**Mus musculus U2 small nuclear ribonucleoprotein A' (Snrpa1) (entries 1 to 204 of 409)**

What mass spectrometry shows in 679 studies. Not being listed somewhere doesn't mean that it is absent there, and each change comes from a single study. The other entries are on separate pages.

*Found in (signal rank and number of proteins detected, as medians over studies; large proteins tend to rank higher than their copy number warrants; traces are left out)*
- inhibitory forebrain neurons; #220 of 3800 (1 study)
- hepatoma cells; #340 of 8600 (1 study)
- CGR8 cells; #320 of 6000 (1 study)
- MEF cells; #300 of 5100 (1 study)
- J774A.1 cells; #380 of 5900 (1 study)
- lung adenocarcinoma cells; #380 of 5500 (1 study)
- BMA3.1A7 cells; #410 of 5500 (1 study)
- marginal zone B cells; #390 of 4900 (1 study)
- splenic marginal zone B cells; #390 of 4900 (1 study)
- pancreatic cancer cells; #470 of 7100 (1 study)
- thymus; #500 of 7800 (3 studies, 500 to 1400)
- hematopoietic stem cells; #410 of 5100 (2 studies, 260 to 550)
- pancreatic epithelial cells; #420 of 5400 (1 study)
- hematopoietic progenitor cells; #470 of 6600 (1 study)
- CD8+ T cells; #490 of 6500 (15 studies, middle half 410 to 770)
- activated B cells; #570 of 7800 (2 studies, 460 to 680)
- Neuro-2a cells; #480 of 5200 (4 studies, 430 to 590)
- induced regulatory T cells; #420 of 3800 (1 study)
- T cells; #490 of 5100 (4 studies, 390 to 660)
- renal proximal tubule cells; #320 of 2000 (1 study)
- leukemia stem cells; #560 of 6100 (2 studies)
- forebrain excitatory neurons; #500 of 4700 (1 study)
- retinal progenitor cells; #520 of 4700 (1 study)
- mIMCD-3 cells; #540 of 5100 (2 studies, 440 to 640)
- natural killer cells; #510 of 4600 (2 studies, 340 to 690)
- CD4+ T cells; #600 of 6100 (9 studies, middle half 350 to 620)
- spermatocytes; #650 of 7000 (1 study)
- activated splenocytes; #550 of 5000 (1 study)
- cancer-associated fibroblasts; #590 of 5500 (1 study)
- neuroblastoma tumor; #720 of 8200 (2 studies, 520 to 920)
- embryonic cerebral cortex; #630 of 6200 (2 studies, 520 to 740)
- spermatogonia; #620 of 5900 (2 studies, 620 to 630)
- peritoneal mast cells; #560 of 4700 (1 study)
- activated CD4+ T cells; #560 of 4600 (2 studies, 510 to 600)
- RAW264.7 cells; #580 of 4900 (5 studies, 360 to 1400)
- small cell lung cancer cells; #630 of 5700 (1 study)
- spleen B cells; #640 of 5900 (2 studies, 460 to 820)
- blood progenitor cells; #770 of 8300 (1 study)
- T-cell blasts; #540 of 4100 (1 study)
- cytotoxic T cells; #690 of 6600 (5 studies, 600 to 830)
- pluripotent stem cells; #710 of 7000 (1 study)
- activated T cells; #410 of 2300 (1 study)
- head; #660 of 5800 (1 study)
- neural progenitor cells; #420 of 2400 (3 studies, 400 to 1100)
- fetal liver HSPCs; #540 of 3800 (1 study)
- naive CD8+ T cells; #600 of 4700 (2 studies, 530 to 670)
- pre-B cells; #490 of 3000 (2 studies, 480 to 490)
- cortical neurons (Mus musculus with West Nile virus); #620 of 4800 (1 study)
- muscle stem cells; #700 of 5900 (2 studies, 620 to 780)
- RIL-175 cells; #400 of 1900 (1 study)
- somites; #800 of 7500 (1 study)
- MutuDC cells; #750 of 6400 (1 study)
- AML cells; #700 of 5600 (1 study)
- immortalized macrophages; #680 of 4900 (1 study)
- Pfa1 cells; #620 of 4100 (1 study)
- embryonic stem cells; #680 of 4900 (26 studies, middle half 590 to 910)
- LM3 cells; #740 of 5800 (1 study)
- BV-2 cells; #760 of 6000 (5 studies, 590 to 1100)
- anterior presomitic mesoderm; #850 of 7500 (1 study)
- bone marrow pro/pre-B cells; #640 of 4200 (1 study)
- mammary tumor cells; #520 of 2800 (2 studies, 490 to 560)
- gastruloids; #710 of 5000 (1 study)
- forearm bone; #800 of 6400 (1 study)
- splenic red pulp macrophages; #800 of 6400 (1 study)
- intestinal epithelial cells; #860 of 7300 (1 study)
- posterior presomitic mesoderm; #870 of 7400 (1 study)
- femur; #800 of 6200 (1 study)
- cerebral microvessels; #490 of 2300 (1 study)
- round spermatids; #800 of 6100 (2 studies, 420 to 1200)
- Th17 cells; #700 of 4600 (2 studies, 510 to 900)
- neocortex; #750 of 5100 (1 study)
- pancreatic cancer organoids; #750 of 5100 (1 study)
- cultured microglia; #890 of 7000 (1 study)
- peritoneal macrophages; #880 of 6800 (1 study)
- macrophages; #790 of 5500 (2 studies, 700 to 890)
- mini-oocytes; #840 of 6000 (1 study)
- pelvis; #840 of 6100 (1 study)
- kidney glomerulus; #1000 of 8800 (1 study)
- Ba/F3 cells; #780 of 4900 (3 studies, 460 to 900)
- mast cells; #900 of 6600 (1 study)
- lymph node T cells; #930 of 7000 (1 study)
- LLC cells; #830 of 5500 (1 study)
- immortalized bone marrow-derived macrophages; #750 of 4400 (5 studies, 560 to 1000)
- B16 cells; #840 of 5600 (1 study)
- spleen; #890 of 6100 (13 studies, middle half 710 to 1500)
- intestinal organoids; #770 of 4600 (3 studies, 500 to 910)
- naive CD4+ T cells; #670 of 3500 (4 studies, 510 to 1500)
- Hepa 1-6 cells; #900 of 6100 (2 studies, 620 to 1200)
- blood basophils; #700 of 3700 (1 study)
- peritoneal exudate cells; #800 of 4700 (1 study)
- blood myeloid cells; #910 of 6000 (1 study)
- kidney medullary cells; #770 of 4200 (1 study)
- B cells; #930 of 6000 (3 studies, 780 to 2800)
- microglia; #930 of 6000 (9 studies, middle half 760 to 1700)
- colon epithelium (Mus musculus with Citrobacter rodentium); #960 of 6300 (1 study)
- bone marrow inflammatory monocytes; #1000 of 6700 (1 study)
- neural retina; #970 of 6200 (2 studies, 610 to 1300)
- IMG microglial cells; #1100 of 7700 (2 studies, 1000 to 1200)
- B16-F10 cells; #1100 of 7400 (1 study)
- cardiac outflow tract; #990 of 6200 (1 study)
- blastocyst; #830 of 4300 (4 studies, 610 to 1300)
- cortical GFP-negative cells; #800 of 3900 (2 studies, 780 to 810)
- tenocytes; #1000 of 6200 (1 study)
- Th2 cells; #1100 of 7200 (2 studies, 660 to 1500)
- fibroblasts; #1000 of 6400 (2 studies, 750 to 1300)
- glomeruli; #1300 of 9700 (1 study)
- Hoxb8 progenitor cells; #910 of 4800 (1 study)
- AML12 cells; #840 of 4100 (3 studies, 820 to 900)
- cortical cultures (Mus musculus with Human alphaherpesvirus 1); #850 of 4100 (1 study)
- CT26 cells; #620 of 2100 (1 study)
- primary myoblasts; #950 of 5000 (2 studies, 660 to 1200)
- CLU177 cells; #860 of 4100 (1 study)
- large intestine; #1200 of 7300 (1 study)
- forepaw; #810 of 3500 (1 study)
- lung tumor; #970 of 5000 (2 studies, 700 to 1200)
- γδT17 cells; #1100 of 6100 (1 study)
- lung neutrophils; #870 of 4000 (2 studies, 720 to 1000)
- embryonic fibroblasts; #960 of 4800 (26 studies, middle half 740 to 1200)
- pancreatic islets; #1100 of 5900 (5 studies, 760 to 1900)
- muscle satellite cells; #730 of 2700 (1 study)
- ovary; #1200 of 6900 (2 studies, 790 to 1500)
- Hoxb8-derived macrophages; #1000 of 5100 (2 studies, 520 to 1500)
- rod photoreceptors; #470 of 1100 (1 study)
- kidney abscess (Mus musculus with Staphylococcus aureus); #660 of 2100 (1 study)
- C2C12 myotubes; #890 of 3800 (3 studies, 530 to 1400)
- bone marrow; #960 of 4400 (4 studies, 700 to 1300)
- preMegE bone marrow progenitors; #950 of 4200 (1 study)
- back skin; #880 of 3600 (1 study)
- calvaria; #1000 of 4600 (1 study)
- dentate gyrus granule cell layer; #900 of 3700 (1 study)
- Pfa1 embryonic fibroblasts; #650 of 1900 (1 study)
- paw skin; #1200 of 6900 (2 studies, 1200 to 1300)
- preCFU-E bone marrow progenitors; #1000 of 4400 (1 study)
- NIH-3T3 cells; #1000 of 4900 (7 studies, 410 to 1600)
- cecal submucosal edema; #690 of 2100 (1 study)
- splenic CD4+ T cells; #640 of 1700 (1 study)
- spinal cord stem cell cultures; #1100 of 4900 (1 study)
- Paneth cells; #1100 of 4600 (1 study)
- C2C12 cells; #1200 of 6100 (2 studies, 970 to 1500)
- lung fibroblasts; #1300 of 7100 (1 study)
- skin fibroblasts; #1100 of 5400 (1 study)
- bone marrow neutrophils; #1000 of 4000 (3 studies, 870 to 1400)
- jejunum; #1200 of 5400 (3 studies, 900 to 1600)
- cortical cultures; #820 of 2700 (2 studies, 720 to 910)
- neural stem cells; #950 of 3600 (4 studies, 380 to 1000)
- Paneth cells (Mus musculus with Salmonella enterica); #1100 of 4600 (1 study)
- intestinal crypt (Paneth cell-enriched); #500 of 1000 (1 study)
- small intestine epithelium; #1000 of 4200 (2 studies, 860 to 1200)
- bEnd.3 cells; #1200 of 5300 (2 studies)
- C2C12 myoblasts; #670 of 1700 (1 study)
- tail tendon; #780 of 2300 (1 study)
- liver-recruited macrophages; #1100 of 4600 (1 study)
- bone marrow stromal cells; #460 of 800 (1 study)
- primary neurons; #1600 of 9200 (1 study)
- bone marrow-derived macrophages; #1200 of 5600 (10 studies, middle half 1000 to 1400)
- LSK hematopoietic stem and progenitor cells; #650 of 1500 (1 study)
- RAW264.7 cells (Mus musculus with Streptococcus suis); #880 of 2800 (1 study)
- iKras PDAC cells; #1200 of 5100 (1 study)
- bone marrow monocytes; #1100 of 4100 (1 study)
- ileum; #1300 of 6100 (1 study)
- testis; #1200 of 5200 (9 studies, middle half 690 to 1300)
- EpH4 cells; #720 of 1800 (1 study)
- intestine; #1500 of 7600 (3 studies, 690 to 1500)
- hepatocytes; #1100 of 3900 (5 studies, 420 to 2800)
- stomach; #1500 of 7700 (3 studies, 1300 to 2400)
- lineage-negative bone marrow cells; #1100 of 4000 (1 study)
- granulosa cells; #1000 of 3200 (1 study)
- cochlea; #680 of 1500 (1 study)
- glomerular endothelial cells; #1100 of 4000 (1 study)
- Y1 cells; #1000 of 3400 (1 study)
- astrocytes; #1500 of 6800 (2 studies, 1300 to 1700)
- glomerulus; #1200 of 4200 (5 studies, 970 to 2000)
- distal colon; #1400 of 6000 (1 study)
- colon epithelial cells; #1300 of 4700 (5 studies, 890 to 3800)
- retina; #1000 of 3100 (15 studies, middle half 770 to 1100)
- cortical neurons; #1300 of 5200 (8 studies, middle half 960 to 1700)
- NCU10K cells; #1100 of 3600 (1 study)
- alveolar macrophages; #1200 of 4000 (1 study)
- spleen T cells; #1100 of 3300 (1 study)
- forebrain; #1600 of 7600 (1 study)
- morula; #1200 of 4300 (2 studies, 1200 to 1300)
- proximal colon; #1500 of 5900 (1 study)
- type II pneumocytes; #770 of 1600 (1 study)
- mesangial cells; #1100 of 3500 (1 study)
- gonadal adipose tissue; #1500 of 6400 (1 study)
- brain endothelial cells; #1300 of 4300 (5 studies, 910 to 1700)
- pancreas; #1700 of 7400 (2 studies, 1400 to 2000)
- spinal cord macrophages; #1800 of 8400 (1 study)
- hippocampal neurons; #1700 of 7300 (2 studies, 1600 to 1800)
- liver sinusoidal endothelial cells; #1600 of 6500 (1 study)
- lung endothelial cells; #620 of 900 (1 study)
- kidney tubules; #1600 of 6100 (2 studies, 1600 to 1700)
- lens; #1200 of 3200 (1 study)
- embryo; #1600 of 5400 (2 studies, 650 to 2500)
- MIN6 cells; #1600 of 5600 (2 studies, 1500 to 1700)
- intestinal villus; #680 of 1000 (1 study)
- colon (Mus musculus with Citrobacter rodentium); #1500 of 4700 (1 study)
- podocytes; #1600 of 5500 (2 studies, 1300 to 1900)
- embryo head; #1800 of 7400 (1 study)
- E0771 cells; #1700 of 6000 (1 study)
- kidney cortex; #910 of 1800 (1 study)
- lung; #1600 of 5700 (18 studies, middle half 1300 to 2000)
- subcutaneous adipose tissue; #1700 of 6200 (2 studies, 960 to 2500)
- abscess interface (Mus musculus with Staphylococcus aureus); #1000 of 2200 (1 study)